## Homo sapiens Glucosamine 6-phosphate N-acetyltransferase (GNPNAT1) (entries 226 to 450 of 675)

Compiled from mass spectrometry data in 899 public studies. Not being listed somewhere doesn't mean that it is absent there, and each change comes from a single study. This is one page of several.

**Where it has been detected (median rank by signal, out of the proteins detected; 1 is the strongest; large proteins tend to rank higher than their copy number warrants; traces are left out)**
- HEK293A cells — #1700 of 4400 (1 study)
- brain endothelial cells — #2400 of 8500 (1 study)
- OCI cells — #1400 of 2900 (1 study)
- differentiated neural progenitor cells — #2000 of 5900 (1 study)
- liver sinusoidal endothelial cells — #2200 of 6800 (1 study)
- articular chondrocytes — #2200 of 7200 (1 study)
- HMy2.C1R cells — #2300 of 7700 (1 study)
- BJ-5ta cells — #2100 of 6400 (1 study)
- fibroblasts (Homo sapiens with human cytomegalovirus) — #2200 of 6600 (1 study)
- IMR-90 cells — #2300 of 7500 (1 study)
- Caki-1 cells — #1400 of 2800 (2 studies, 1300 to 1500)
- lung — #2200 of 6700 (4 studies, 1100 to 4700)
- Flp-In T-REx 293 cells — #2400 of 8300 (1 study)
- liver endothelial cells — #2500 of 8400 (1 study)
- blood platelets — #1700 of 4100 (1 study)
- NCI-H1975 cells — #2000 of 5500 (2 studies)
- SK-N-SH cells (Homo sapiens with Severe acute respiratory syndrome coronavirus 2) — #1800 of 4600 (1 study)
- SNU-C5 cells — #2400 of 8000 (1 study)
- hESC-derived organoids — #2300 of 7200 (1 study)
- SUIT-2 cells — #1400 of 2500 (1 study)
- Capan-2 cells — #1300 of 2400 (3 studies, 890 to 1800)
- NT2-D1 cells — #1900 of 4800 (1 study)
- OE33 cells — #1800 of 4600 (2 studies, 1700 to 2000)
- RD cells (Homo sapiens with Enterovirus A71) — #1400 of 2600 (1 study)
- kidney endothelial cells — #2500 of 8500 (1 study)
- MRC-5 cells (Homo sapiens with Simian adenovirus Y25 with Severe acute respiratory syndrome coronavirus 2) — #2100 of 5900 (1 study)
- iPSC-derived neurons — #2500 of 8100 (3 studies, 1200 to 5300)
- MCF10A cells — #2100 of 5600 (9 studies, middle half 1600 to 2500)
- colon mucosa — #1700 of 3700 (4 studies, 1300 to 2100)
- DAOY cells — #2100 of 5900 (2 studies, 890 to 3400)
- NBL-S cells — #1700 of 3900 (1 study)
- iPS cells — #1800 of 4300 (3 studies, 1600 to 2400)
- H1944 cells — #1400 of 2700 (1 study)
- HL-60 cells — #2100 of 5500 (4 studies, 1700 to 3500)
- T cells — #1700 of 3700 (4 studies, 1400 to 3700)
- pancreatic duct-like organoids — #2000 of 5200 (2 studies, 1800 to 2200)
- bronchoalveolar lavage fluid — #1200 of 2000 (1 study)
- ovarian tumor — #2400 of 7300 (3 studies, 1800 to 3200)
- lung tumor — #1900 of 4700 (3 studies, 1900 to 2900)
- myoblasts — #1600 of 3400 (1 study)
- tear fluid — #1600 of 3100 (3 studies, 1100 to 2000)
- osteosarcoma cells — #2400 of 7100 (1 study)
- SW480 cells — #2300 of 6700 (8 studies, middle half 1300 to 3200)
- H226 cells — #1600 of 3100 (1 study)
- bladder cancer cell lines — #2000 of 4900 (1 study)
- H460 cells — #2000 of 4800 (2 studies, 1600 to 2300)
- keratinocytes — #1900 of 4200 (5 studies, 1500 to 2100)
- SW480 and SW620 cells — #1700 of 3700 (1 study)
- PEER cells — #1700 of 3400 (1 study)
- GAMG cells — #2400 of 7000 (2 studies, 2400 to 2500)
- KM12 cells — #2100 of 5500 (2 studies, 1800 to 2500)
- hepatic stellate cells — #2300 of 6400 (1 study)
- prostate — #1500 of 2500 (1 study)
- iPSC-derived cardiomyocyte differentiation culture — #1900 of 4400 (1 study)
- ABC-1 cells — #1700 of 3300 (1 study)
- BT12 cells — #1400 of 2400 (1 study)
- Calu-3 cells (Homo sapiens with Severe acute respiratory syndrome coronavirus 2) — #2500 of 7400 (4 studies, 560 to 3700)
- MDA-MB-231 cells — #2000 of 4900 (29 studies, middle half 1600 to 2600)
- blood outgrowth endothelial cells — #2700 of 8300 (1 study)
- SUM159PT cells — #2200 of 5600 (5 studies, 920 to 2800)
- fibroblasts — #2400 of 6800 (5 studies, 1000 to 4300)
- OV81.2 cells — #2500 of 7200 (1 study)
- MV4-11 cells — #2500 of 7000 (4 studies, 2100 to 2700)
- A375 cells — #2300 of 5900 (12 studies, middle half 1800 to 2700)
- Patu-T cells — #1600 of 2800 (1 study)
- BT-549 cells — #2300 of 5900 (4 studies, 830 to 3600)
- coronary artery smooth muscle cells — #1800 of 3600 (2 studies, 1600 to 2000)
- SK-N-BE(2) cells — #2400 of 6600 (2 studies, 1600 to 3300)
- HFFF-TERT fibroblasts (Homo sapiens with Vaccinia virus) — #2500 of 6900 (2 studies, 2100 to 2900)
- bronchial epithelial cells — #2100 of 4600 (2 studies, 1800 to 2300)
- pancreatic cancer cells — #2400 of 6300 (3 studies, 1000 to 2700)
- lung adenocarcinoma cells — #2600 of 7100 (2 studies, 1600 to 3600)
- endometrium — #1900 of 4000 (1 study)
- HCT-15 cells — #2200 of 5400 (1 study)
- HFFF-TERT fibroblasts — #2500 of 6900 (2 studies, 2000 to 3100)
- AC16 cells (Homo sapiens with Severe acute respiratory syndrome coronavirus 2) — #2000 of 4400 (1 study)
- SK-MEL-28 cells — #3200 of 11000 (1 study)
- MEG-01 cells — #2600 of 7300 (2 studies, 2300 to 2900)
- teratoma — #1800 of 3400 (1 study)
- SKOV3-IP1 cells — #2400 of 6300 (1 study)
- JHOC-5 cells — #2600 of 6900 (2 studies, 2200 to 3000)
- gingival fibroblasts (Homo sapiens with Human alphaherpesvirus 1) — #2200 of 5200 (1 study)
- NALM-6 cells — #2800 of 8100 (1 study)
- ALL-SIL cells — #1800 of 3300 (1 study)
- KM12SM cells — #2500 of 6700 (1 study)
- OKF6/TERT1 cells — #2000 of 4100 (1 study)
- melanoma cells — #2700 of 7400 (1 study)
- dermal fibroblasts — #2400 of 5700 (8 studies, middle half 1800 to 2900)
- urothelial tumor cells — #1900 of 3700 (1 study)
- embryonic stem cells — #2700 of 7200 (5 studies, 1400 to 2800)
- Tig120 fibroblasts — #1800 of 3500 (1 study)
- giant cell tumor of bone cells — #2600 of 7000 (1 study)
- Huh-7 Lunet cells — #1600 of 2700 (1 study)
- A431/CCKBR cells — #1900 of 3500 (1 study)
- SK-OV-3 cells — #2100 of 4400 (4 studies, 1900 to 3200)
- WPMY-1 cells — #1800 of 3100 (1 study)
- SK-HEP-1 cells — #1900 of 3600 (1 study)
- RPTEC/TERT1 cells — #1900 of 3300 (2 studies, 1500 to 2200)
- bone marrow stromal stem cells — #2000 of 3700 (1 study)
- HepaRG cells — #1600 of 2400 (1 study)
- tumor interstitial fluid — #1500 of 2200 (1 study)
- HCCLM3 cells — #2500 of 5800 (1 study)
- KM12L4a cells — #2400 of 5600 (1 study)
- HK-2 cells (Homo sapiens with Severe acute respiratory syndrome coronavirus 2) — #2100 of 4300 (1 study)
- SK-MEL-239 cells — #2200 of 4700 (1 study)
- MOLT-4 cells — #2400 of 5600 (2 studies, 2300 to 2600)
- myoblasts (Homo sapiens with Zika virus) — #1900 of 3300 (1 study)
- Caco-2 cells (Homo sapiens with Severe acute respiratory syndrome coronavirus 2) — #2300 of 4900 (3 studies, 2200 to 2400)
- leukemic stem/progenitor cells — #2900 of 7800 (1 study)
- cardiac organoids — #1900 of 3400 (1 study)
- ARPE-19 cells — #2700 of 6600 (2 studies, 650 to 4700)
- cytotrophoblast progenitor cells — #1800 of 2900 (1 study)
- breast tumor — #2300 of 4900 (1 study)
- CD8+ T cells — #1800 of 2900 (1 study)
- NIH:OVCAR-3 cells — #2300 of 4900 (1 study)
- P12-ICHIKAWA cells — #1900 of 3300 (1 study)
- KG-1a cells — #2600 of 6000 (1 study)
- Ramos cells — #2200 of 4500 (3 studies, 1600 to 4300)
- low-grade serous ovarian cancer cells — #1900 of 3400 (1 study)
- blastocyst — #2500 of 5800 (1 study)
- QBI-293 cells — #2800 of 7000 (1 study)
- 2102Ep cells — #1900 of 3200 (1 study)
- T-REx-293 cells — #2800 of 7100 (2 studies)
- exocrine pancreas parenchyma — #2600 of 5900 (1 study)
- A549-hACE2 cells (Homo sapiens with Severe acute respiratory syndrome coronavirus 2) — #2700 of 6700 (1 study)
- podocytes — #1700 of 2400 (1 study)
- MOLT-16 cells — #2000 of 3400 (1 study)
- patient-derived glioblastoma cells — #2200 of 4100 (1 study)
- rectal cancer — #2100 of 4000 (1 study)
- AC16 cells — #2700 of 6500 (2 studies, 2700 to 2800)
- Huh7 cells — #2900 of 7400 (9 studies, middle half 2300 to 4500)
- 143B cells — #2300 of 4500 (1 study)
- trophoblast stem cells — #2500 of 5200 (2 studies, 2200 to 2700)
- K029A cells — #2700 of 6300 (1 study)
- A549-hACE2 cells — #2800 of 6700 (1 study)
- microglia — #2900 of 7200 (1 study)
- AML cells — #2600 of 5700 (2 studies, 2300 to 2900)
- HMC3 cells — #3100 of 8100 (2 studies, 1700 to 4500)
- NCI-H1650 cells — #2000 of 3300 (1 study)
- AMO-1 cells — #2500 of 5300 (1 study)
- ERα-CALUX cells — #2400 of 4700 (1 study)
- ME-1 cells — #2600 of 5800 (1 study)
- alveolar type 2 epithelial cells — #1700 of 2600 (1 study)
- 1BR3-hTERT cells — #3000 of 7400 (1 study)
- UM-UC-3 cells — #2200 of 4100 (2 studies, 2000 to 2400)
- A549 cells (Homo sapiens with Human adenovirus C serotype 5) — #2600 of 5600 (1 study)
- ileum — #2000 of 3500 (1 study)
- neural stem cells — #3200 of 8400 (2 studies, 2100 to 4200)
- 293T cells — #2500 of 5400 (2 studies, 1800 to 3200)
- HCT116 cells — #2700 of 6000 (25 studies, middle half 2200 to 3700)
- luminal progenitor cells — #2700 of 5800 (1 study)
- LUHMES cells — #2400 of 4700 (2 studies, 2300 to 2500)
- HSB-2 cells — #2000 of 3300 (1 study)
- MDA-MB-231-LM2 cells — #2600 of 5600 (1 study)
- HAP1 cells — #3000 of 7100 (11 studies, middle half 2000 to 3300)
- Calu-3 cells — #3000 of 7400 (2 studies, 2800 to 3200)
- H9 embryonic stem cells — #2400 of 4600 (1 study)
- iPSC-derived cardiomyocytes — #2800 of 6500 (3 studies, 1900 to 3700)
- TEX cells — #2900 of 6800 (1 study)
- trophectoderm stem cells — #1900 of 3000 (1 study)
- Huh7 cells (Homo sapiens with Severe acute respiratory syndrome coronavirus 2) — #2700 of 5900 (2 studies, 2000 to 3500)
- K562 cells — #2800 of 6200 (15 studies, middle half 2400 to 3400)
- brain microvascular endothelial cells — #2500 of 4900 (5 studies, 2300 to 2900)
- colon — #2400 of 4400 (3 studies, 2100 to 2400)
- HFFF2 cells (Homo sapiens with Human betaherpesvirus 5) — #3000 of 6800 (1 study)
- Ewing sarcoma xenograft tumors (Homo sapiens with Mus musculus) — #2700 of 5600 (1 study)
- brown adipocytes — #2000 of 3100 (1 study)
- KM12C cells — #3000 of 6800 (1 study)
- UT-7 cells — #2800 of 5900 (1 study)
- low-grade serous ovarian carcinoma cell lines — #2700 of 5500 (1 study)
- pancreatic islets — #2500 of 4700 (1 study)
- HaCaT cells (Homo sapiens with Human alphaherpesvirus 1) — #2800 of 5800 (1 study)
- HFFF2 cells — #3000 of 6700 (1 study)
- kidney tubular epithelial cells — #3500 of 9200 (1 study)
- choroid plexus organoids — #2900 of 6300 (1 study)
- urothelial tumoroids — #2300 of 3800 (1 study)
- hematopoietic stem cells — #2200 of 3500 (1 study)
- NCI-H838 cells — #2100 of 3100 (1 study)
- SET-2 cells — #2900 of 5900 (1 study)
- cervical squamous cell carcinoma cells — #3000 of 6300 (1 study)
- 293T cells (Homo sapiens with Severe acute respiratory syndrome coronavirus 2) — #3300 of 7600 (1 study)
- imBMEP-A cells — #2200 of 3500 (1 study)
- COR-L24 cells — #3500 of 8500 (1 study)
- WM239A cells — #3200 of 7200 (1 study)
- SK-N-BE(2) cells (Homo sapiens with Human alphaherpesvirus 3) — #2800 of 5600 (1 study)
- Expi293F cells — #2200 of 3400 (1 study)
- cerebral organoids — #3000 of 6100 (4 studies, 2200 to 4200)
- MO3.13 cells — #2100 of 3200 (1 study)
- MCF7 and T47D cells — #3300 of 7400 (1 study)
- transplanted colon organoids — #3200 of 6700 (1 study)
- granulosa cells — #2900 of 5700 (1 study)
- U1 cells (Homo sapiens with Human immunodeficiency virus 1) — #3100 of 6400 (1 study)
- KGN cells — #2500 of 4100 (3 studies, 1800 to 2900)
- THP-1 macrophages — #2900 of 5500 (2 studies, 2500 to 3400)
- LPS141 cells — #3200 of 6600 (1 study)
- skin — #2600 of 4400 (2 studies, 2200 to 3000)
- ECRF24 cells — #2300 of 3300 (1 study)
- SiHa cells (Homo sapiens with Human papillomavirus type 16) — #2500 of 3900 (1 study)
- HFF-1 cells (Homo sapiens with Human betaherpesvirus 5) — #2800 of 5100 (1 study)
- peripheral blood leukocytes — #2500 of 4100 (1 study)
- glioblastoma stem cells — #2300 of 3400 (1 study)
- SD-1 cells — #3000 of 5700 (1 study)
- iPSC-derived astrocytes — #3300 of 6900 (2 studies, 2300 to 4400)
- colorectal adenoma — #3200 of 6300 (2 studies, 1900 to 4500)
- foreskin fibroblasts — #2900 of 5100 (2 studies, 1900 to 3900)
- HFFF-TERT fibroblasts (Homo sapiens with Human betaherpesvirus 5) — #3400 of 7000 (2 studies, 3100 to 3700)
- esophagus — #2800 of 4700 (2 studies, 2200 to 3400)
- midbrain organoids — #3200 of 6300 (1 study)
- memory T cells — #3000 of 5500 (1 study)
- neuroblastoma cells — #2500 of 3800 (1 study)
- Hep3B2.1-7 cells — #3300 of 6600 (1 study)
- femoral artery — #2500 of 3600 (1 study)
- peripheral blood mononuclear cells — #3400 of 6600 (1 study)
- stem cell-derived cardiomyocyte aggregates — #2600 of 4000 (1 study)
- SNU-423 cells — #3400 of 6600 (1 study)
- cancer-associated fibroblasts — #3400 of 6700 (2 studies, 2500 to 4300)
- epidermis of skin equivalent — #2500 of 3700 (1 study)
- VL-17A cells — #3300 of 6100 (1 study)
- 451Lu cells — #2600 of 4000 (1 study)
- IGROV1 cells — #3000 of 5200 (1 study)
- PEO1 cells — #3300 of 6300 (1 study)
- DKFZ-BT66 cells — #3200 of 5700 (1 study)
- OCI-Ly1 cells — #3800 of 7900 (1 study)
- BeWo b30 cells — #2700 of 4000 (1 study)
- ovarian carcinoma — #2800 of 4400 (1 study)